# Hippocampus abundant transcript-like protein 1 (Mfsd14b) in Mus musculus

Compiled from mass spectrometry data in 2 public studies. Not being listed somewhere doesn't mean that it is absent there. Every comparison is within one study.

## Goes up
EpCAM+ colonic epithelial cells sorted from distal colon of C57BL/6 mice | wild-type C. rodentium-attached cells (6 dpi) vs uninfected | 1.4× (n=3)
cultured primary mouse mast cells | IL-4 vs untreated | quantified only in IL-4 (n=4)
cultured primary mouse mast cells | IL-4 and IL-33 vs untreated | quantified only in IL-4 + IL-33 (n=4)
cultured primary mouse mast cells | IgE, IL-4 and IL-33 vs untreated | quantified only in IgE + IL-4 + IL-33 (n=4)